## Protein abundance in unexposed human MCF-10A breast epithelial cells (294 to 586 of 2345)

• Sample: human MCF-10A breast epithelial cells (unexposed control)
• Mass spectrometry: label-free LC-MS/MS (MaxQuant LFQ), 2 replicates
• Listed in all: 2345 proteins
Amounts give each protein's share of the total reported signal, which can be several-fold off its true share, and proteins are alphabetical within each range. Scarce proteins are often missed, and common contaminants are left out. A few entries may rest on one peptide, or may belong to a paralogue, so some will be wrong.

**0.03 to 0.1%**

• ABCE1
• ACAA2
• ACADVL
• ACAT2
• ACO2
• ACTR2
• ACTR3
• ADH5
• ADIRF
• ADSS2
• AHSA1
• AKR1B1
• ANP32A
• ANXA3
• ANXA8L1
• APEX1
• APRT
• ARHGDIA
• ARPC1B
• ARPC3
• ARPC4
• ASS1
• ATP5PO
• BTF3
• BZW1
• CAD
• CAPNS1
• CAPZA1
• CAPZB
• CAVIN1
• CAVIN2
• CBR1
• CD109
• CKMT1A
• CLIC4
• CLTB
• CNN2
• COPB1
• COPB2
• COPG1
• CORO1C
• CPNE1
• CPNE3
• CS
• CSRP1
• CTSB
• CTTN
• DARS1
• DDX1
• DDX21
• DECR1
• DLD
• DNM1L
• DYNLL1
• ECH1
• ECHS1
• EIF2S1
• EIF2S2
• EIF2S3/EIF2S3B
• EIF3B
• EIF3C/EIF3CL
• EIF3F
• EIF3H
• EIF3I
• EIF3L
• EIF4A3
• EIF4H
• EIF6
• ELAVL1
• ELOC
• ESD
• ETFA
• EZR
• FABP5
• FUS
• G6PD
• GCN1
• GLO1
• GLRX3
• GNB1
• GOT1
• GOT2
• GSPT1
• HADHB
• HARS1
• HK1
• HMGB2
• HMGN2
• HNRNPA0
• HNRNPAB
• HNRNPF
• HSD17B4
• HYOU1
• IARS1
• IDH1
• ILF2
• IPO9
• ITGA6
• ITGB4
• JUP
• KARS1
• KHDRBS1
• KHSRP
• KIF5B
• KYNU
• LAMB3
• LAMC2
• LARP1
• LARS1
• LRPPRC
• MACROH2A1
• MAPRE1
• MARS1
• MAT2A
• MVP
• MYDGF
• MYL12B/MYL12A
• MYO1B
• NACA
• NAP1L1
• NASP
• NPC2
• NPEPPS
• NQO1
• NUDC
• NUMA1
• OAT
• OLA1
• PDCD4
• PFKM
• PGD
• PGM1
• PPA2
• PPP1CB
• PRDX3
• PRDX5
• PRMT1
• PRPF19
• PSAP
• PSAT1
• PSMA2
• PSMA3
• PSMA4
• PSMA5
• PSMA6
• PSMA7/PSMA8
• PSMB4
• PSMB5
• PSMC1
• PSMC3
• PSMC4
• PSMC6
• PSMD1
• PSMD11
• PSMD13
• PSMD3
• PSMD6
• PSMD7
• PSME1
• PSME2
• PUF60
• Small proline rich protein (Q2I377)
• RAB1A
• RAD23B
• RANBP1
• RANBP2
• RANGAP1
• RARS1
• RBBP4
• RPL14
• RPL17
• RPL22
• RPL24
• RPL35
• RPL36
• RPL36A/RPL36AL
• RPL37A
• RPS10/RPS10P5
• RPS15
• RPS15A
• RPS21
• RPS27/RPS27L
• RPS28
• RPS5
• RSL1D1
• RTCB
• S100A10
• SDHA
• SEPT9
• SEPTIN7
• SERPINH1
• SF3B3
• SLC25A6
• SNRPB/SNRPN
• SNRPF
• SPTAN1
• SPTBN1
• SRM
• SRRM2
• SRSF1
• SRSF4
• SSB
• ST13/ST13P4/ST13P5
• STMN1
• STRAP
• SUCLG1
• SUPT16H
• TARS1
• TBCA
• TCOF1
• TMSB4X
• TNKS1BP1
• TPD52L2
• TPM4
• TPR
• TRIM29
• TXNDC5
• UAP1
• UBE2N/UBE2NL
• UBQLN1
• UGP2
• VARS1
• VCL
• VDAC2
• VPS35
• WARS1
• WDR1
• XPO1
• YARS1
• ZYX

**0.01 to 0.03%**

• ACSL4
• AHNAK2
• ALDH7A1
• ALYREF
• ANP32B
• ARCN1
• ARPC2
• BCLAF1
• C1QBP
• CACYBP
• CAPN1
• CAST
• COPA
• COX5B
• CTNNA1
• DUT
• EFTUD2
• EIF4B
• EIF5B
• ELOB
• ERP29
• ETF1
• ETFB
• GPX1
• HDLBP
• HNRNPDL
• HSPA4L
• IPO7
• JPT1
• LAP3
• MRPL12
• MYO1C
• NAP1L4
• NME1
• NSFL1C
• PAK2
• PCMT1
• PHGDH
• PRPF8
• PSMB6
• PSMC2
• PSMC5
• PSMD12
• RBM14
• RPN1
• RPS24
• RPS29
• SEC31A
• SEPTIN11
• SEPTIN2
• SF3B2
• SFXN1
• SH3BGRL3
• SNRNP200
• SNRPD1
• SRP14
• SRP72
• SSRP1
• SUB1
• TMOD3
• U2AF2
• UBAP2L
• UQCRC1